RE17389p (Dmel\CG7239), Drosophila melanogaster

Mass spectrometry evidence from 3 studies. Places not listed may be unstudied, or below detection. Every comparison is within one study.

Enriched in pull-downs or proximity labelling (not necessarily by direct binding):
* DNA pull-downs of in vitro assembled chromatin from Drosophila melanogaster embryo extract incubated with adult head nuclear extract; meta-loop anchor L34_A42 DNA vs control DNA pull-down: quantified only in anchor L34_A42 (n=3)
* anti-FLAG pull-downs from Drosophila melanogaster OSCs expressing Shu-FLAG vs anti-FLAG pull-downs from Drosophila melanogaster OSCs expressing luciferase-FLAG; Shu-FLAG pull-down vs luciferase-FLAG pull-down: quantified only in Shu-FLAG (n=3)
* anti-FLAG pull-downs from Drosophila melanogaster ovaries; H2A.Z-FlagHA pull-down vs control pull-down: quantified only in H2A.Z bait (n=3)